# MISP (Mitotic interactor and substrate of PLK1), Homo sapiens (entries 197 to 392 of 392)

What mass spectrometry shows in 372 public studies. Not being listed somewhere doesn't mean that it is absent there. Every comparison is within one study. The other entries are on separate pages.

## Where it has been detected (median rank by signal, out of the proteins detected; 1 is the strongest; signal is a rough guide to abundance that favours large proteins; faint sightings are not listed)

* CaOV3 cells | no. 3000 of 5000 (1 study)
* KURAMOCHI cells | no. 3000 of 5100 (1 study)
* T47D cells | no. 3200 of 5600 (1 study)
* GAMG cells | no. 3700 of 7400 (1 study)
* NCI-H1975 cells | no. 3200 of 5500 (2 studies, 1200 to 5200)
* MDA-MB-468 cells | no. 4500 of 11000 (1 study)
* MDA-MB-231-LM2 cells | no. 3400 of 5600 (1 study)
* Hs 578T cells | no. 3300 of 5500 (1 study)
* A375 cells | no. 3600 of 6100 (3 studies, 3600 to 4800)
* cancer-associated fibroblasts | no. 3700 of 6400 (1 study)
* MIA PaCa-2 cells | no. 4400 of 8600 (1 study)
* IGROV1 cells | no. 3400 of 5200 (1 study)
* cervical squamous cell carcinoma cells | no. 3900 of 6300 (1 study)
* 1321N1 cells | no. 5200 of 11000 (1 study)
* pancreatic neuroendocrine neoplasm | no. 4200 of 7000 (1 study)
* ovarian tumor | no. 4400 of 7300 (1 study)
* pancreatic cancer cells | no. 4400 of 7000 (2 studies, 4000 to 4800)
* placenta barrier model | no. 4600 of 7000 (1 study)
* head and neck squamous cell carcinoma tumor | no. 5600 of 9200 (1 study)
* cultured cancer cells | no. 5800 of 8300 (1 study)
* NCI-H660 cells | no. 6300 of 9500 (1 study)

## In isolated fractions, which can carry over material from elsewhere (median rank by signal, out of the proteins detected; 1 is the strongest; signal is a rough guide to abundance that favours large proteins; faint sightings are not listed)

* A549 cells, early endosomes (Homo sapiens with Influenza A virus) | no. 160 of 7400 (1 study)
* A549 cells, nucleus | no. 200 of 1500 (1 study)
* keratinocytes, integrin adhesion complexes | no. 210 of 1500 (1 study)
* T47D cells, mitochondria | no. 360 of 2100 (1 study)
* A549 cells, late endosomes (Homo sapiens with Influenza A virus) | no. 690 of 7200 (1 study)
* MCF-12F cells, mitochondria | no. 390 of 2100 (1 study)
* MDA-MB-231 cells, mitochondria | no. 410 of 2100 (1 study)
* U2OS cells, microtubule-enriched residue | no. 480 of 2800 (1 study)
* U2OS cells, chromatin | no. 600 of 3600 (2 studies, 380 to 820)
* HCT116 cells, nucleus | no. 720 of 4700 (1 study)
* amniotic fluid, extracellular vesicles | no. 640 of 3400 (1 study)
* U2OS cells, nucleus | no. 460 of 1600 (1 study)
* SK-BR-3 cells, membranes | no. 690 of 2500 (1 study)
* N/TERT keratinocytes, cell surface | no. 800 of 2800 (1 study)
* pancreatic cancer cell lines, cell surface | no. 910 of 3600 (1 study)
* NCI-H358 cells in decellularized lung scaffold, extracellular matrix extract (Homo sapiens with Rattus norvegicus) | no. 860 of 3000 (1 study)
* HCT116 cells, membranes | no. 980 of 3800 (1 study)
* LS1034 cells, culture medium | no. 1300 of 5700 (1 study)
* colorectal cancer cell lines, culture medium | no. 1200 of 4100 (1 study)

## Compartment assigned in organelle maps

* mitochondrion (UniProt gives cell junction and focal adhesion) | NCI-H2009 cells, NCI-H727 cells, A549 cells
* nucleus (UniProt gives cell junction and focal adhesion) | NCI-H1568 cells

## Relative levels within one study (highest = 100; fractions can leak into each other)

* large intestine cancer cell lines 100, esophagus cancer cell lines 88, biliary tract cancer cell lines 77, endometrium cancer cell lines 72, down to central nervous system cancer cell lines 7
* RERF-LC-KJ cells 100, ABC-1 cells 90, PC-3 cells 4
* SK-BR-3 cells 100, HCC1937 cells 79, HCC1954 cells 75, MCF7 cells 59, down to BT-549 cells 27
* BT-20 cells 100, HCC1143 cells 77, HCC1419 cells 77, MCF7 cells 69, down to MDA-MB-157 cells 31
* HCC1937 cells 100, SUM185PE cells 52, HCC1599 cells 35, MDA-MB-231 cells 29, down to HCC2157 cells 20
* HT-29 cells 100, induced pluripotent stem cells 6, RKO cells 5
* SU.86.86 cells 100, KYSE-270 cells 84, TT cells 14, COR-L24 cells 6
* SK-BR-3 cells membranes 100, PNT2 cells membranes 71, Caco-2 cells membranes 29
* NUGC cells 100, MKN cells 39
* HCT116 cells 100, U2OS cells 64, HEK293T cells 10, RPE1 cells 8
* HuH-6 cells 100, HuH-1 cells 99, PLC/PRF/5 cells 32, PH5CH hepatocytes 17, down to SNU-387 cells 1
* NCI-H2030 cells 100, MCF7 cells 61, A431 cells 12, NCI-H1975 cells 9
* colorectal cancer cell lines culture medium 100, cancer-associated fibroblasts culture medium 45, lung cancer cell lines culture medium 34, pancreatic cancer cell lines culture medium 30
* AsPC-1 cells 100, HPAC cells 82, SW1990 cells 69, Panc 10.05 cells 62, down to MIA PaCa-2 cells 1
* Huh-6 cells 100, HuH-1 cells 100, PLC/PRF/5 cells 32, PH5CM-LTb1 cells 22, down to SNU-387 cells 1
* NIH:OVCAR-3 cells 100, SK-OV-3 cells 73, CaOV3 cells 45, KURAMOCHI cells 43, down to OVSAHO cells 16
* terminal ileum 100, proximal colon 52, distal colon 50

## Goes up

* PeS-9 (4 µM, 48 h) vs DMSO vehicle, in human 22Rv1 prostate cancer cells: 3.1-fold (n=3)
* gemcitabine (20 nM, 24 h) vs untreated, in human A375 melanoma cells: 1.5-fold (n=3)
* riboflavin-deficient vs 1 µM riboflavin medium, 144 h, in human A375 melanoma cells: 2.3-fold (n=5)
* SARS-CoV-2 infection (24 h) vs mock, in human A549-ACE2 cells: 1.6-fold (n=4)
* colorectal cancer tumor vs adjacent normal tissue, in colon tissue from colorectal cancer patients: 1.6-fold (n=45)
* differentiated cells vs stem cells, in differentiated epithelial cells of human colon organoids grown in vitro vs stem cells of human colon organoids grown in vitro: 1.9-fold (n=3)
* p53 and p62 double knockdown vs control shRNA, in cultured human cancer cells carrying mutant p53 R273H: 1.5-fold (n=2)
* 17-AAG vs DMSO, in CHIP knockout cells, in human cultured cell line: 2.2-fold (n=3)
* STM METTL3 inhibitor vs DMSO, in cultured human cells: 1.5-fold (n=4)
* neoplastic parenchyma vs histologically healthy acinar parenchyma, in microdissected parenchymal regions of pancreas from pancreatic ductal adenocarcinoma patients: 4.5-fold (n=9)
* TGFB1 (10 ng/mL, 48 h) vs untreated, in human HCCLM3 hepatocellular carcinoma cells: 2.5-fold (n=3)
* auranofin vs untreated control, in human HCT116 colorectal carcinoma cells: 1.5-fold (n=3)
* 40 µM berberine vs DMSO control, in human HCT116 colon cancer cells: 2.4-fold (n=3, technical repeats)
* PRMT6 knockout vs none, both in JMJD5 knockout cells, in human HepG2 cells: 1.6-fold (n=3)
* 50 µM mitragynine (24 h) vs DMSO vehicle, in human HT-29 colorectal adenocarcinoma cells: 2.3-fold (n=5)
* passage 0 vs day 17 of differentiation, in human induced pluripotent stem cells differentiated into keratinocytes in culture: 8.5-fold (n=5)
* apical-out suspension culture vs Matrigel culture, both in differentiation medium for 6 days, in human jejunal enteroids derived from adult stem cells: 2.4-fold (n=4)
* chronic BRAF-inhibitor resistant vs parental, both DMSO-treated, in human K029A melanoma cells: 5-fold (n=3)
* pitavastatin plus GGPP vs pitavastatin alone, in BRAF-inhibitor resistant cells, in human K029A melanoma cells: 1.5-fold (n=3)
* TGF-β for 48 h (samples labelled tgfb_1ug) vs untreated, in primary human kidney proximal tubular epithelial cells (hTECs) expanded in culture: 1.3-fold (n=3)
* TGF-β for 48 h (samples labelled tgfb_2ug) vs untreated, in primary human kidney proximal tubular epithelial cells (hTECs) expanded in culture: 1.4-fold (n=3)
* FGF2 (24 h) vs control, in human MCF-7 breast cancer cells: 4.9-fold (n=3)
* FGF4 (24 h) vs control, in human MCF-7 breast cancer cells: 3.7-fold (n=3)
* ruxolitinib vs untreated, both in hypoxia (1% O2), in mitochondria isolated from human MCF-7 cells: 1.6-fold
* tamoxifen-resistant (TAMR) vs parental, both serum-starved and unstimulated, in human MCF7 breast cancer cells: 1.7-fold (n=3)
* radioresistant vs parental (radiosensitive), in human MDA-MB-231 triple-negative breast cancer cells: 6.1-fold (n=3)
* RMC-7977 (24 h) vs DMSO, in human PANC-1 pancreatic cancer cells: 1.6-fold (n=3)
* day 59 duct-like organoids vs day 13 pancreatic progenitors, in pancreatic cells differentiated in vitro from human embryonic stem cell line HUES8: 6.5-fold (n=3)
* 500 nM brequinar (7 days) vs DMSO, in human PaTu-8902 pancreatic cancer cells: 1.5-fold (n=3)
* 5 uM brequinar (7 days) vs DMSO, in human PaTu-8902 pancreatic cancer cells: 1.5-fold (n=3)
* long-term zinc treatment vs untreated, in human PC-3 prostate cancer cells: 2.9-fold (n=3)
* oxaliplatin vs untreated, both with scramble siRNA, in human SW620 colorectal cancer cells: 2.7-fold (n=3)
* oxaliplatin vs untreated, both with OGT knockdown, in human SW620 colorectal cancer cells: 3.4-fold (n=3)
* SW620 vs SW480 cells, in human SW620 colorectal adenocarcinoma cells vs human SW480 colorectal adenocarcinoma cells: 1.8-fold (n=3)
* 100 mM ethanol for 48 h vs untreated, in human VL-17A cells (HepG2 derivative overexpressing alcohol dehydrogenase and CYP2E1): 1.6-fold (n=5)

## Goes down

* 22Rv1 prostate cancer cells vs benign RWPE-1 cells, both in MEM, in human 22Rv1 prostate cancer cells vs human RWPE-1 benign prostate epithelial cells: quantified only in RWPE-1 MEM (n=3)
* dBET6-resistant vs parental, in human A1847 ovarian cancer cells: 1.5-fold (n=4)
* actinomycin D + nutlin-3a vs untreated, in human A549 lung carcinoma cells (lysate): 2-fold (n=3)
* term vs second trimester gestation, in extracellular vesicles isolated from human amniotic fluid: 3.6-fold (n=6)
* BT-549 triple-negative breast cancer cells vs non-tumorigenic MCF-10A cells, in human BT-549 breast cancer cells vs human MCF-10A breast epithelial cells: 11-fold (n=9)
* SARS-CoV-2 infection (24 h) vs mock, in human Calu-3 cells: 1.3-fold (n=3)
* colon tumour vs non-tumour mucosa, in extracellular vesicles isolated from the interstitium of human colon tissue: 2.7-fold (n=10)
* inflamed Crohn's disease vs non-IBD control, in colon mucosa from surgical resections of humans: 2.1-fold (n=8)
* Torin plus CK2 inhibitor vs Torin alone, in cultured human cells (FamC set): 1.3-fold (n=4)
* gefitinib-resistant HCC827/GR vs parental HCC827, in human HCC827 lung adenocarcinoma cells: 4.1-fold (n=3)
* pitavastatin (24 h) vs DMSO, in BRAF-inhibitor resistant cells, in human K029A melanoma cells: 1.7-fold (n=3)
* pitavastatin (24 h) vs DMSO, in LacZ-expressing cells, in chronically BRAF-inhibitor adapted human K029A melanoma cells: 1.6-fold (n=3)
* LNCaP prostate cancer cells vs benign RWPE-1 cells, both in MEM, in human LNCaP prostate cancer cells vs human RWPE-1 benign prostate epithelial cells: 4.3-fold (n=3)
* squamous cell carcinoma vs adenocarcinoma, in early-stage non-small cell lung cancer tumours: 1.6-fold (n=32)
* large cell neuroendocrine carcinoma vs adenocarcinoma, in early-stage non-small cell lung cancer tumours: 1.5-fold (n=10)
* MDA-MB-231 triple-negative breast cancer cells vs non-tumorigenic MCF-10A cells, in human MDA-MB-231 breast cancer cells vs human MCF-10A breast epithelial cells: 11-fold (n=9)
* PC3 prostate cancer cells vs benign RWPE-1 cells, both in MEM, in human PC3 prostate cancer cells vs human RWPE-1 benign prostate epithelial cells: 2.4-fold (n=3)
* EPEC-1 TirAA infection (2 h) vs uninfected, in human SNU-C5 colorectal cancer cells: 1.4-fold (n=2)
* DOT1L inhibitor plus EZH2 inhibitor vs DMSO, in human SU-DHL-6 diffuse large B cell lymphoma cells: 1.9-fold (n=4)

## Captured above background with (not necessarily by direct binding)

* HA-calnexin pull-down vs HA tag alone, mock-infected, in anti-HA pull-downs from human A549 cells constitutively expressing HA-tagged proteins: 4.8-fold (n=4)
* TRIM24 pull-down vs IgG, in RIME pull-downs from human MCF-7 cells: 150-fold (n=4)
* TurboID-RPA2 with blue light vs TurboID-mCherry-Cry2 with blue light, in streptavidin pull-downs of biotinylated proteins from human U-2 OS cells expressing TurboID-RPA2-mCherry-Cry2 vs streptavidin pull-downs of biotinylated proteins from human U-2 OS cells expressing TurboID-mCherry-Cry2: 2.3-fold (n=6, technical repeats)

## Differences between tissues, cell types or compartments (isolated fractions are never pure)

* late vs early endosomes, infected without amphotericin B, in Homo sapiens A549 cells: 4.3-fold lower (n=3)
* CAF secretome vs colorectal cancer cell secretome, in Homo sapiens culture medium: 2-fold lower (n=9)
* cultured fibroblasts vs cultured keratinocytes, in Homo sapiens: quantified only in keratinocytes (n=5)
* FOXJ1-positive vs FOXJ1-negative epithelium, in laser-microdissected epithelial cells from human fallopian tube lesions and high-grade serous carcinoma: 1.7-fold higher (n=25)
* HCT116 vs HCT15 cells, both with BSA vehicle, in Homo sapiens: 2.4-fold lower (n=6)
* HepG2 cells vs PH5CH hepatocytes, in Homo sapiens: 3.2-fold lower (n=3)
* HT-29 cells vs iPSCs, in Homo sapiens: 16-fold higher (n=3)
* KURAMOCHI vs NIHOVCAR3 cells, in Homo sapiens: 2.4-fold lower (n=6)
* MCF-7 vs HEK293 cells, in Homo sapiens: 44-fold higher (n=3)
* SCC-25 cells vs HSC-6 cells, in Homo sapiens: 6.2-fold lower (n=3)
* small extracellular vesicles vs cell lysate, in human SW620 colorectal cancer cells: 14-fold higher (n=3)
* large extracellular vesicles vs cell lysate, in human SW620 colorectal cancer cells: 10-fold higher (n=3)
* small membrane-bound remnants vs cell lysate, in human SW620 colorectal cancer cells: 4.2-fold higher (n=3)

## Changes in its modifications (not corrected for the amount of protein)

* S156 phosphorylation (Q8IVT2): 10% serum (10 min) vs untreated, in human BT-474 cells: 1.6-fold higher (n=4)
* S156 phosphorylation (Q8IVT2): 10% serum (10 min) vs untreated, in human DLD-1 cells: 4.2-fold higher (n=4)
* S156 phosphorylation (Q8IVT2): 10% serum (10 min) vs untreated, in human HaCaT cells: 1.9-fold higher (n=4)
* S156 phosphorylation (Q8IVT2): LB-100 (4 µM, 12 h) vs untreated, in human SW-480 colorectal adenocarcinoma cells: 3.1-fold higher (n=4)
* S269 phosphorylation (Q8IVT2): 10% serum (10 min) vs untreated, in human BT-474 cells: 4-fold lower (n=4)
* S269 phosphorylation (Q8IVT2): 10% serum (10 min) vs untreated, in human DLD-1 cells: 2.4-fold lower (n=4)
* S269 phosphorylation (Q8IVT2): 10% serum (10 min) vs untreated, in human HaCaT cells: 17-fold lower (n=4)
* S284 phosphorylation (Q8IVT2): 10% serum (10 min) vs untreated, in human HaCaT cells: 2.3-fold higher (n=4)
* S376 phosphorylation (Q8IVT2): 10% serum (10 min) vs untreated, in human DLD-1 cells: 20-fold higher (n=4)
* S394 phosphorylation (Q8IVT2): 10% serum (10 min) vs untreated, in human DLD-1 cells: 1.6-fold lower (n=4)
* S394 phosphorylation (Q8IVT2): FGF4 (1 h) vs untreated, in human MCF-7 breast cancer cells: 2.1-fold lower (n=3)
* S394 phosphorylation (Q8IVT2): PPP1R9B knockout vs parental cells, in human MDA-MB-231 breast cancer cells: 4.2-fold lower (n=3)
* S394 phosphorylation (Q8IVT2): 10% serum (10 min) vs untreated, in human ML-1 cells: 4.3-fold lower (n=4)
* S394 phosphorylation (Q8IVT2): vvDD-IL2 vaccinia virus infection vs mock, in human PANC-1 pancreatic carcinoma cells: 1.3-fold lower (n=4)
* S395 phosphorylation (Q8IVT2): 10% serum (10 min) vs untreated, in human HaCaT cells: 3.2-fold lower (n=4)
* S395 phosphorylation (Q8IVT2): MRTX1257 (24 h) vs DMSO, in human MIA PaCa-2 pancreatic cancer cells: 1.3-fold higher (n=4)
* S395 phosphorylation (Q8IVT2): ETC-159 (56 h) vs vehicle, in orthotopic xenograft tumours of human HPAF-II pancreatic cancer cells in NSG mice: 1.8-fold higher (n=5)
* S397 phosphorylation (Q8IVT2): 10% serum (10 min) vs untreated, in human DLD-1 cells: 4.9-fold lower (n=4)
* S397 phosphorylation (Q8IVT2): 10% serum (10 min) vs untreated, in human HaCaT cells: 3.7-fold lower (n=4)
* S397 phosphorylation (Q8IVT2): doxycycline-induced KRAS G12D vs vehicle, in human iPSC-derived alveolar epithelial type 2 cells carrying doxycycline-inducible KRAS G12D: 1.7-fold lower (n=4)
* S400 phosphorylation (Q8IVT2): 10% serum (10 min) vs untreated, in human DLD-1 cells: 4.3-fold higher (n=4)
* S400 phosphorylation (Q8IVT2): 10% serum (10 min) vs untreated, in human HaCaT cells: 3.1-fold higher (n=4)
* S400 phosphorylation (Q8IVT2): Salmonella infection for 2 h vs 30 min, in human HCT116 cells: 1.7-fold lower (n=3)
* S400 phosphorylation (Q8IVT2): ETC-159 (56 h) vs vehicle, in orthotopic xenograft tumours of human HPAF-II pancreatic cancer cells in NSG mice: 1.9-fold higher (n=5)
* S430 phosphorylation (Q8IVT2): 10% serum (10 min) vs untreated, in human DLD-1 cells: 2.1-fold higher (n=4)
* S471 phosphorylation (Q8IVT2): 10% serum (10 min) vs untreated, in human BT-474 cells: 35-fold higher (n=4)
* S471 phosphorylation (Q8IVT2): 10% serum (10 min) vs untreated, in human DLD-1 cells: 11-fold higher (n=4)
* S471 phosphorylation (Q8IVT2): 10% serum (10 min) vs untreated, in human HaCaT cells: 31-fold higher (n=4)
* S471 phosphorylation (Q8IVT2): vvDD-IL2 vaccinia virus infection vs mock, in human PANC-1 pancreatic carcinoma cells: 1.7-fold higher (n=4)
* S471 phosphorylation (Q8IVT2): pancreatic tumor vs non-tumor tissue, in human pancreatic tissue: 9.3-fold higher (n=15)
* S471 phosphorylation (Q8IVT2): LB-100 (4 µM, 12 h) vs untreated, in human SW-480 colorectal adenocarcinoma cells: 2.5-fold higher (n=4)
* S541 phosphorylation (Q8IVT2): 10% serum (10 min) vs untreated, in human DLD-1 cells: 13-fold higher (n=4)
* S541 phosphorylation (Q8IVT2): 10% serum (10 min) vs untreated, in human HaCaT cells: 200-fold higher (n=4)
* S541 phosphorylation (Q8IVT2): LB-100 (4 µM, 12 h) vs untreated, in human SW-480 colorectal adenocarcinoma cells: 1.6-fold higher (n=4)
* S543 phosphorylation (Q8IVT2): hypoxia and glucose deprivation vs normoxia and glucose-replete, in human 5637 bladder cancer cells: 23-fold higher (n=3)
* S543 phosphorylation (Q8IVT2): HBSS starvation (1 h) vs fed DMEM, in human A549 cells: 2-fold higher (n=6)
* S543 phosphorylation (Q8IVT2): 10% serum (10 min) vs untreated, in human BT-474 cells: 1.9-fold lower (n=4)
* S543 phosphorylation (Q8IVT2): 10% serum (10 min) vs untreated, in human DLD-1 cells: 2.2-fold lower (n=4)
* S543 phosphorylation (Q8IVT2): Salmonella infection (30 min) vs uninfected, in human HCT116 cells: 1.6-fold higher (n=3)
* S543 phosphorylation (Q8IVT2): Salmonella infection (2 h) vs uninfected, in human HCT116 cells: 2.1-fold higher (n=3)
* S543 phosphorylation (Q8IVT2): tamoxifen-resistant (TAMR) vs parental, both serum-starved and unstimulated, in human MCF7 breast cancer cells: 6-fold higher (n=3)
* S543 phosphorylation (Q8IVT2): cisplatin for 24 h vs untreated, V5-CT45 cells, in human OVCAR5 ovarian cancer cells: 2-fold lower (n=4)
* S575 phosphorylation (Q8IVT2): 10% serum (10 min) vs untreated, in human BT-474 cells: 2.2-fold higher (n=4)
* S575 phosphorylation (Q8IVT2): 10% serum (10 min) vs untreated, in human DLD-1 cells: 2.7-fold higher (n=4)
* S575 phosphorylation (Q8IVT2): Salmonella infection (30 min) vs uninfected, in human HCT116 cells: 1.5-fold higher (n=3)
* S575 phosphorylation (Q8IVT2): FGF4 (1 h) vs untreated, in human MCF-7 breast cancer cells: 2.7-fold higher (n=3)
* S575 phosphorylation (Q8IVT2): cisplatin for 24 h vs untreated, V5 control cells, in human OVCAR5 ovarian cancer cells: 2.3-fold lower (n=4)
* S575 phosphorylation (Q8IVT2): cisplatin for 24 h vs untreated, V5-CT45 cells, in human OVCAR5 ovarian cancer cells: 2.2-fold lower (n=4)
* S675 phosphorylation (Q8IVT2): cisplatin for 24 h vs untreated, V5 control cells, in human OVCAR5 ovarian cancer cells: 3.5-fold lower (n=4)
* S675 phosphorylation (Q8IVT2): cisplatin for 24 h vs untreated, V5-CT45 cells, in human OVCAR5 ovarian cancer cells: 3.9-fold lower (n=4)
* S675 phosphorylation (Q8IVT2): MRTX1257 (72 h) vs DMSO, in human SW837 colorectal cancer cells: 1.9-fold lower (n=4)
* S78 phosphorylation (Q8IVT2): 10% serum (10 min) vs untreated, in human BT-474 cells: 2.1-fold higher (n=4)
* S78 phosphorylation (Q8IVT2): 10% serum (10 min) vs untreated, in human DLD-1 cells: 2.7-fold higher (n=4)
* S78 phosphorylation (Q8IVT2): FGF4 (1 h) vs untreated, in human MCF-7 breast cancer cells: 3.1-fold higher (n=3)
* S78 phosphorylation (Q8IVT2): cisplatin for 24 h vs untreated, V5-CT45 cells, in human OVCAR5 ovarian cancer cells: 3.8-fold lower (n=4)
* S84 phosphorylation (Q8IVT2): 10% serum (10 min) vs untreated, in human DLD-1 cells: 24-fold higher (n=4)
* S84 phosphorylation (Q8IVT2): 10% serum (10 min) vs untreated, in human HaCaT cells: 14-fold higher (n=4)
* T164 phosphorylation (Q8IVT2): HBSS starvation (1 h) vs fed DMEM, in human A549 cells: 2-fold lower (n=6)
* T164 phosphorylation (Q8IVT2): LB-100 (4 µM, 12 h) vs untreated, in human SW-480 colorectal adenocarcinoma cells: 3-fold higher (n=4)
* T172 phosphorylation (Q8IVT2): 10% serum (10 min) vs untreated, in human DLD-1 cells: 2.7-fold higher (n=4)
* T172 phosphorylation (Q8IVT2): 10% serum (10 min) vs untreated, in human HaCaT cells: 4.1-fold higher (n=4)
* T224 phosphorylation (Q8IVT2): cisplatin for 24 h vs untreated, V5 control cells, in human OVCAR5 ovarian cancer cells: 1.7-fold lower (n=4)
* T287 phosphorylation (Q8IVT2): 10% serum (10 min) vs untreated, in human BT-474 cells: 1.9-fold higher (n=4)
* T287 phosphorylation (Q8IVT2): 10% serum (10 min) vs untreated, in human DLD-1 cells: 1.9-fold higher (n=4)
* T377 phosphorylation (Q8IVT2): 10% serum (10 min) vs untreated, in human HaCaT cells: 2.8-fold lower (n=4)
* T377 phosphorylation (Q8IVT2): 10% serum (10 min) vs untreated, in human ML-1 cells: 4.2-fold lower (n=4)
* T433 phosphorylation (Q8IVT2): 10% serum (10 min) vs untreated, in human BT-474 cells: 8.1-fold higher (n=4)